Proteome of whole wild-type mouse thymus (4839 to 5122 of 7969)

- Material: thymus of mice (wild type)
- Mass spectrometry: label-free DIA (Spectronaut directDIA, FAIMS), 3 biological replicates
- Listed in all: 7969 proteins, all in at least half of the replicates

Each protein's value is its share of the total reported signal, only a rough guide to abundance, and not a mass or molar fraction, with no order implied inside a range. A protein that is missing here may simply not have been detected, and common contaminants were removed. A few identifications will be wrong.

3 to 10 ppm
Abcb8 [Q9CXJ4]; Abhd11 [Q8K4F5]; Abhd5 [Q9DBL9]; Acox1 [Q9R0H0]; Actn2 [Q9JI91]; Akap11 [E9Q777]; Aldh3b1 [Q80VQ0]; Aldh3b2 [E9Q3E1]; Ammecr1 [Q9JHT5]; Anxa8 [O35640]; Aox1 [O54754]; Ap1m2 [Q9WVP1]; Ap1s3 [Q7TN05]; Arfgap3 [Q9D8S3]; Arl6ip4 [Q9JM93]; Arvcf [P98203]; Atp6ap1 [Q9R1Q9]; Banp [Q8VBU8]; Bcas3 [Q8CCN5]; Bcr [Q6PAJ1]; Becn1 [O88597]; Birc2 [Q62210]; Bloc1s4 [Q8VED2]; Borcs6 [Q9D6W8]; Brwd1 [Q921C3].
Ccdc174 [Q3U155]; Cd163 [Q2VLH6]; Cd6 [Q61003]; Cd93 [O89103]; Cdkn2c [Q60772]; Cenpo [Q8K015]; Cers2 [Q924Z4]; Cetn3 [O35648]; Cfap36 [Q8C6E0]; Cfp [P11680]; Chek1 [O35280]; Chkb [O55229]; Cic [Q924A2]; Ckmt2 [Q6P8J7]; Clec2d [Q91V08]; Cmah [Q61419]; Cmtm6 [Q9CZ69]; Cnot8 [Q9D8X5]; Cnpy3 [Q9DAU1]; Cntrl [A2AL36]; Col7a1 [Q63870]; Commd1 [Q8K4M5]; Cpped1 [Q8BFS6]; Crebbp [P45481]; Cuta [Q9CQ89].
Cyld [Q80TQ2]; Cyp20a1 [Q8BKE6]; Dhcr24 [Q8VCH6]; Dhx35 [A2ACQ1]; Dip2b [Q3UH60]; Dop1b [Q3UHQ6]; Dpep1 [P31428]; Dph2 [Q9CR25]; Dpy19l1 [A6X919]; Dusp23 [Q6NT99]; Dynlt3 [P56387]; Ecd [Q9CS74]; Ecm1 [Q61508]; Eif2ak2 [Q03963]; Elmo2 [Q8BHL5]; Elmo3 [Q8BYZ7]; Elp4 [Q9ER73]; Emilin1 [Q99K41]; Emsy [Q8BMB0]; Entpd5 [Q9WUZ9]; Ess2 [O70279]; Exoc6b [A6H5Z3]; Fads2 [Q9Z0R9]; Fam168a [Q8BGZ2]; Fanci [Q8K368].
Farp1 [F8VPU2]; Fbxo3 [Q9DC63]; Fcer1g [P20491]; Fcf1 [Q9CTH6]; Fcho1 [Q8K285]; Fcsk [Q7TMC8]; Fibp [Q9JI19]; Fis1 [Q9CQ92]; Fiz1 [Q9WTJ4]; Fyttd1 [Q91Z49]; Galnt12 [Q8BGT9]; Gbp3 [Q61107]; Gfi1 [P70338]; Ggact [Q923B0]; Gmnn [O88513]; Golga4 [Q91VW5]; Golga7 [Q91W53]; Gpatch8 [A2A6A1]; Gpc1 [Q9QZF2]; Gstt2 [Q61133]; Gtf2h1 [Q9DBA9]; H2-T23 [P06339]; Hdac4 [Q6NZM9]; Hdhd3 [Q9CYW4]; Heatr6 [Q6P1G0].
Homer3 [Q99JP6]; Hpgds [Q9JHF7]; Ifrd2 [Q9D8U0]; Ift22 [Q9DAI2]; Ikbkg [O88522]; Ino80c [Q8BHA0]; Ipo8 [Q7TMY7]; Irak4 [Q8R4K2]; Itgam [P05555]; Itm2c [Q91VK4]; Jakmip1 [Q8BVL9]; Jmjd1c [Q69ZK6]; Kctd1 [Q5M956]; Kdm4a [Q8BW72]; Kdm5a [Q3UXZ9]; Kdsr [Q6GV12]; Klf3 [Q60980]; Kmt5c [Q6Q783]; Kynu [Q9CXF0]; Lamtor4 [Q8CF66]; Letmd1 [Q924L1]; Limk2 [O54785]; Llgl1 [Q80Y17]; Lmo4 [P61969]; Lss [Q8BLN5].
Man1a2 [P39098]; Man1b1 [A2AJ15]; Map2 [P20357]; Map3k20 [Q9ESL4]; Map3k3 [Q61084]; Mapk7 [Q9WVS8]; Mb [P04247]; Mboat7 [Q8CHK3]; Med22 [Q62276]; Mettl26 [Q9DCS2]; Mettl6 [Q8BVH9]; Mex3b [Q69Z36]; Mgl2 [A9XX86]; Micu2 [Q8CD10]; Mlh1 [Q9JK91]; Mlst8 [Q9DCJ1]; Mroh1 [E0CZ22]; Mrpl19 [Q9D338]; Mrpl35 [Q9CQL6]; Mrpl54 [Q9CPW3]; Mrpl55 [Q9CZ83]; Mrps18c [Q8R2L5]; Mrps33 [Q9D2R8]; Msh3 [P13705]; Mtm1 [Q9Z2C5].
Ndc80 [Q9D0F1]; Necap1 [Q9CR95]; Nek1 [P51954]; Nf1 [Q04690]; Nfkbib [Q60778]; Nmnat1 [Q9EPA7]; Nr2c2ap [Q3TV70]; Nsmaf [O35242]; Oasl2 [Q9Z2F2]; Orc1 [Q9Z1N2]; Osbpl2 [Q8BX94]; P2rx7 [Q9Z1M0]; Pacsin1 [Q61644]; Palm3 [A2TJV2]; Parp10 [Q8CIE4]; Parp12 [Q8BZ20]; Pax1 [P09084]; Pcbp3 [P57722]; Pcmtd2 [Q8BHD8]; Pcnt [P48725]; Pdp1 [Q3UV70]; Pdzd11 [Q9CZG9]; Pdzd8 [B9EJ80]; Pex16 [Q91XC9]; Pias4 [Q9JM05].
Pinx1 [Q9CZX5]; Pip4p2 [Q9CZX7]; Plxna1 [P70206]; Pnpla8 [Q8K1N1]; Poc1a [Q8JZX3]; Pole4 [Q9CQ36]; Polr1h [Q791N7]; Polr2j [O08740]; Pon2 [Q62086]; Pou2f1 [P25425]; Ppp1r13b [Q62415]; Prcc [Q9EQC8]; Prkce [P16054]; Prnp [P04925]; Psmd10 [Q9Z2X2]; Ptpmt1 [Q66GT5]; Ptpn12 [P35831]; Q80WR5 (UPF0688 protein C1orf174 homolog); Q80X32 (UPF0461 protein C5orf24 homolog); Qsox1 [Q8BND5]; Qtrt1 [Q9JMA2]; Rab12 [P35283]; Rab19 [P35294]; Rab4a [P56371]; Rabac1 [Q9Z0S9].
Rad1 [Q9QWZ1]; Rai14 [Q9EP71]; Rbm33 [Q9CXK9]; Reep4 [Q8K072]; Relch [Q148V7]; Retreg2 [Q6NS82]; Rgs12 [Q8CGE9]; Rnf123 [Q5XPI3]; Rnf220 [Q6PDX6]; Rnf25 [Q9QZR0]; Rps19bp1 [Q8C6B9]; Rptor [Q8K4Q0]; Rsrc1 [Q9DBU6]; Samd9l [Q69Z37]; Sccpdh [Q8R127]; Scyl3 [Q9DBQ7]; Selenoo [Q9DBC0]; Septin5 [Q9Z2Q6]; Serpinb2 [P12388]; Sfr1 [Q8BP27]; Sh2d2a [Q9QXK9]; Sigmar1 [O55242]; Sil1 [Q9EPK6]; Slain2 [Q8CI08]; Slc16a10 [Q3U9N9].
Slc30a7 [Q9JKN1]; Slc37a2 [Q9WU81]; Slc44a1 [Q6X893]; Slc4a2 [P13808]; Slc7a1 [Q09143]; Slco2a1 [Q9EPT5]; Snap47 [Q8R570]; Snapin [Q9Z266]; Snx30 [Q8CE50]; Spart [Q8R1X6]; Sra1 [Q80VJ2]; Stim2 [P83093]; Stx16 [Q8BVI5]; Taf5l [Q91WQ5]; Taf6l [Q8R2K4]; Tango2 [P54797]; Tbata [Q7TSD4]; Tbxa2r [P30987]; Tcf25 [Q8R3L2]; Tdg [P56581]; Tdrd3 [Q91W18]; Tesc [Q9JKL5]; Tgs1 [Q923W1]; Thrsp [Q62264]; Tinf2 [Q9QXG9].
Tmem120a [Q8C1E7]; Tmem260 [Q8BMD6]; Tomm22 [Q9CPQ3]; Topbp1 [Q6ZQF0]; Tor1aip2 [Q8BYU6]; Tox [Q66JW3]; Tp63 [O88898]; Trip11 [E9Q512]; Tsc1 [Q9EP53]; Tubb1 [A2AQ07]; Ube2j1 [Q9JJZ4]; Ubl3 [Q9Z2M6]; Ubp1 [Q811S7]; Unk [Q8BL48]; Usp11 [Q99K46]; Usp16 [Q99LG0]; Vezf1 [Q5SXC4]; Vkorc1l1 [Q6TEK5]; Vrk2 [Q8BN21]; Wdfy1 [E9Q4P1]; Wdr13 [Q91V09]; Wdr73 [Q9CWR1]; Ythdf1 [P59326]; Zbtb33 [Q8BN78]; Zfp362 [B1ASA5].
Zfp512b [Q6PHP4]; Zfyve1 [Q810J8]; Znf24 [Q91VN1]; Znf280d [Q68FE8]; Znf592 [Q8BHZ4]; Znf598 [Q80YR4]; Znf865 [Q3U3I9]; Znrf2 [Q71FD5]; Zwilch [Q8R060].